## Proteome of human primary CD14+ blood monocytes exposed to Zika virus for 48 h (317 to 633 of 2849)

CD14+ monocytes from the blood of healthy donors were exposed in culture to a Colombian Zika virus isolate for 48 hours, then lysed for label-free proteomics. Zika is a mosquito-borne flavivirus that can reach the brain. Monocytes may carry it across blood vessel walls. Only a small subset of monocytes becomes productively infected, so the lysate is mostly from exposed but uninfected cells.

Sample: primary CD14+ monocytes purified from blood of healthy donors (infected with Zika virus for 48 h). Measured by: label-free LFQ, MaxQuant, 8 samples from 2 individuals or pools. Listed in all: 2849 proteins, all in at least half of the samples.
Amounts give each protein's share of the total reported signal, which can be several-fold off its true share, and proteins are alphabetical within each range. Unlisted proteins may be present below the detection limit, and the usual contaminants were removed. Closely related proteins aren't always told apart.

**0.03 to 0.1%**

| gene name | protein id |
| --- | --- |
| ACAD9 | Q9H845 |
| ACADM | P11310 |
| ACAT1 | P24752 |
| ADPGK | Q9BRR6 |
| AHCY | P23526 |
| AKR1A1 | P14550 |
| AKR1B1 | P15121 |
| ALDH9A1 | P49189 |
| ALOX5AP | P20292 |
| ANP32A | P39687 |
| ANP32B | Q92688 |
| ANXA11 | P50995 |
| ANXA4 | P09525 |
| ANXA7 | P20073 |
| APEX1 | P27695 |
| APMAP | Q9HDC9 |
| ARCN1 | P48444 |
| ARF1/ARF3 | P84077 |
| ARHGEF1 | Q92888 |
| ASAH1 | Q13510 |
| ATIC | P31939 |
| ATL3 | Q6DD88 |
| ATP2A2 | P16615 |
| ATP6V0D1 | P61421 |
| ATP6V1C1 | P21283 |
| ATP6V1H | Q9UI12 |
| B2M | P61769 |
| BLVRA | P53004 |
| CAND1 | Q86VP6 |
| CAPNS1 | P04632 |
| CAPZA2 | P47755 |
| CCT5 | P48643 |
| CD44 | P16070 |
| CNDP2 | Q96KP4 |
| COLGALT1 | Q8NBJ5 |
| COMT | P21964 |
| COPB2 | P35606 |
| COPG1 | Q9Y678 |
| CORO1C | Q9ULV4 |
| COX4I1 | P13073 |
| CPPED1 | Q9BRF8 |
| CSE1L | P55060 |
| CSK | P41240 |
| CSTB | P04080 |
| CTSZ | Q9UBR2 |
| CYB5R3 | P00387 |
| CYC1 | P08574 |
| CYP27A1 | Q02318 |
| DARS1 | P14868 |
| DBNL | Q9UJU6 |
| DDX17 | Q92841 |
| DDX39B | Q13838 |
| DECR1 | Q16698 |
| DEK | P35659 |
| DHX15 | O43143 |
| DIAPH1 | O60610 |
| DLD | P09622 |
| DLST | P36957 |
| DNAJC13 | O75165 |
| DNM2 | P50570 |
| DYSF | O75923 |
| ECHS1 | P30084 |
| EEF1D | P29692 |
| EFHD2 | Q96C19 |
| EFTUD2 | Q15029 |
| EHD1 | Q9H4M9 |
| EIF2S3/EIF2S3B | P41091 |
| EIF3B | P55884 |
| EIF3L | Q9Y262 |
| ELMO1 | Q92556 |
| EPB41L3 | Q9Y2J2 |
| EPRS1 | P07814 |
| ERAP1 | Q9NZ08 |
| ERP44 | Q9BS26 |
| ESYT1 | Q9BSJ8 |
| ETFB | P38117 |
| EZR | P15311 |
| FBP1 | P09467 |
| FGR | P09769 |
| FH | P07954 |
| FLII | Q13045 |
| FLNB | O75369 |
| GAA | P10253 |
| GIMAP1 | Q8WWP7 |
| GIMAP4 | Q9NUV9 |
| GNS | P15586 |
| GOT2 | P00505 |
| GPD2 | P43304 |
| GRHPR | Q9UBQ7 |
| H1-10 | Q92522 |
| H2AC20/H2AC18 | Q16777 |
| H2AZ2/H2AZ1 | Q71UI9 |
| HCK | P08631 |
| HEXB | P07686 |
| HK2 | P52789 |
| HMGB1/HMGB1P1 | P09429 |
| HNRNPR | O43390 |
| HNRNPUL1 | Q9BUJ2 |
| HNRNPUL2 | Q1KMD3 |
| HP1BP3 | Q5SSJ5 |
| HSD17B10 | Q99714 |
| HSD17B11 | Q8NBQ5 |
| HSPE1 | P61604 |
| IL4I1 | Q96RQ9 |
| ILF3 | Q12906 |
| IMPDH2 | P12268 |
| KCNAB2 | Q13303 |
| LACTB | P83111 |
| LASP1 | Q14847 |
| LGALS3 | P17931 |
| LRPPRC | P42704 |
| LSP1 | P33241 |
| LYN | P07948 |
| MAN2B1 | O00754 |
| MAPK14 | Q16539 |
| MATR3 | P43243 |
| MBOAT7 | Q96N66 |
| MGST1 | P10620 |
| MGST3 | O14880 |
| MTCH2 | Q9Y6C9 |
| MYL12A/MYL12B/MYL9 | P19105 |
| NCF4 | Q15080 |
| NCKAP1L | P55160 |
| NDRG1 | Q92597 |
| NDUFS1 | P28331 |
| NIPSNAP3A | Q9UFN0 |
| NME2/NME2P1 | P22392 |
| NUP210 | Q8TEM1 |
| OGDH | Q02218 |
| OSTF1 | Q92882 |
| OTUB1 | Q96FW1 |
| PABPC1 | P11940 |
| PCBP2 | Q15366 |
| PEBP1 | P30086 |
| PGM1 | P36871 |
| PGM2 | Q96G03 |
| PLEK | P08567 |
| PRDX5 | P30044 |
| PRKCD | Q05655 |
| PRKCSH | P14314 |
| PRPF19 | Q9UMS4 |
| PRTN3 | P24158 |
| PSMA1 | P25786 |
| PSMA4 | P25789 |
| PSMA5 | P28066 |
| PSMA6 | P60900 |
| PSMB1 | P20618 |
| PSMB2 | P49721 |
| PSMD1 | Q99460 |
| PSMD11 | O00231 |
| PSMD12 | O00232 |
| PSMD13 | Q9UNM6 |
| PSMD3 | O43242 |
| PSMD6 | Q15008 |
| PSMD7 | P51665 |
| PYCARD | Q9ULZ3 |
| PYGL | P06737 |
| RAB10 | P61026 |
| RAB27A | P51159 |
| RAB2A/RAB2B | P61019 |
| RAB32 | Q13637 |
| RAB5C | P51148 |
| RAB8A | P61006 |
| RBMX/RBMXL1 | P38159 |
| RCC2 | Q9P258 |
| RNF213 | Q63HN8 |
| RPL10A | P62906 |
| RPL12 | P30050 |
| RPL13 | P26373 |
| RPL13A | P40429 |
| RPL17 | P18621 |
| RPL18 | Q07020 |
| RPL21 | P46778 |
| RPL23 | P62829 |
| RPL27 | P61353 |
| RPL28 | P46779 |
| RPL30 | P62888 |
| RPL6 | Q02878 |
| RPL8 | P62917 |
| RPS14 | P62263 |
| RPS20 | P60866 |
| RPS23 | P62266 |
| RPS5 | P46782 |
| RUVBL1 | Q9Y265 |
| RUVBL2 | Q9Y230 |
| S100A11 | P31949 |
| S100A4 | P26447 |
| SACM1L | Q9NTJ5 |
| SEC61A1/SEC61A2 | P61619 |
| SERPINB10 | P48595 |
| SERPINB6 | P35237 |
| SERPINB8 | P50452 |
| SF3B1 | O75533 |
| SF3B3 | Q15393 |
| SGTA | O43765 |
| SHMT2 | P34897 |
| SLC25A11 | Q02978 |
| SLC25A24 | Q6NUK1 |
| SLC2A3/SLC2A14 | P11169 |
| SLC3A2 | P08195 |
| SNRNP200 | O75643 |
| SRSF1 | Q07955 |
| SRSF3 | P84103 |
| SSBP1 | Q04837 |
| STING1 | Q86WV6 |
| STT3A | P46977 |
| SYNCRIP | O60506 |
| TCIRG1 | Q13488 |
| THBS1 | P07996 |
| THEMIS2 | Q5TEJ8 |
| TMED10 | P49755 |
| TMED9 | Q9BVK6 |
| TMPO | P42167 |
| TOR1AIP1 | Q5JTV8 |
| TPM3 | P06753 |
| TRAPPC9 | Q96Q05 |
| TRIM25 | Q14258 |
| TXN | P10599 |
| TXNRD1 | Q16881 |
| UBE2N/UBE2NL | P61088 |
| UGP2 | Q16851 |
| UQCRFS1/UQCRFS1P1 | P47985 |
| VAT1 | Q99536 |
| VCL | P18206 |
| VPS29 | Q9UBQ0 |
| XPO1 | O14980 |
| YARS1 | P54577 |
| YWHAQ | P27348 |

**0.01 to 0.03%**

| symbol | protein id |
| --- | --- |
| ACOT9 | Q9Y305 |
| ADH5 | P11766 |
| AIFM1 | O95831 |
| ANP32E | Q9BTT0 |
| AP2M1 | Q96CW1 |
| ARAP1 | Q96P48 |
| ARF4 | P18085 |
| ATP6V1E1 | P36543 |
| CMPK1 | P30085 |
| CPVL | Q9H3G5 |
| DDB1 | Q16531 |
| DDX39A | O00148 |
| DOCK8 | Q8NF50 |
| DPYD | Q12882 |
| EHD4 | Q9H223 |
| EIF3E | P60228 |
| ESD | P10768 |
| ETHE1 | O95571 |
| FBL | P22087 |
| FMNL1 | O95466 |
| GART | P22102 |
| GCA | P28676 |
| GMFG | O60234 |
| GSR | P00390 |
| GUSB | P08236 |
| H1-0 | P07305 |
| HADH | Q16836 |
| HMGB2 | P26583 |
| HNRNPH1 | P31943 |
| HNRNPH3 | P31942 |
| KARS1 | Q15046 |
| KHSRP | Q92945 |
| LAMP1 | P11279 |
| LMAN1 | P49257 |
| MAPRE1 | Q15691 |
| NAPA | P54920 |
| NIBAN2 | Q96TA1 |
| NPC2 | P61916 |
| NPEPPS | P55786 |
| OAS2 | P29728 |
| PADI4 | Q9UM07 |
| PDXK | O00764 |
| PGLS | O95336 |
| PICALM | Q13492 |
| POR | P16435 |
| PPA2 | Q9H2U2 |
| PSMA2 | P25787 |
| PSMA3 | P25788 |
| PSMC3 | P17980 |
| PSMC4 | P43686 |
| PSMC6 | P62333 |
| PTGES3 | Q15185 |
| QARS1 | P47897 |
| RARS1 | P54136 |
| RBM14 | Q96PK6 |
| RPA1 | P27694 |
| RPL22 | P35268 |
| RPL23A | P62750 |
| RPL24 | P83731 |
| RPL26/RPL26L1 | P61254 |
| RPS10 | P46783 |
| RPS12 | P25398 |
| RPS17 | P08708 |
| RPS26/RPS26P11 | P62854 |
| RPS6KA3 | P51812 |
| SDCBP | O00560 |
| SEC22B | O75396 |
| SEPTIN7 | Q16181 |
| SEPTIN9 | Q9UHD8 |
| SIRPA/SIRPB1 | P78324 |
| SNRPD1 | P62314 |
| SNRPN/SNRPB | P63162 |
| SNX27 | Q96L92 |
| SPCS2 | Q15005 |
| SSR4 | P51571 |
| STAT3 | P40763 |
| STIP1 | P31948 |
| SUCLG2 | Q96I99 |
| TGM2 | P21980 |
| TLR2 | O60603 |
| TMEM43 | Q9BTV4 |
| TMT1A | Q9H8H3 |
| TMX1 | Q9H3N1 |
| TUBB8 | Q3ZCM7 |
| USP5 | P45974 |
| VAV1 | P15498 |
| VPS26A | O75436 |
| VPS52 | Q8N1B4 |
| ZYX | Q15942 |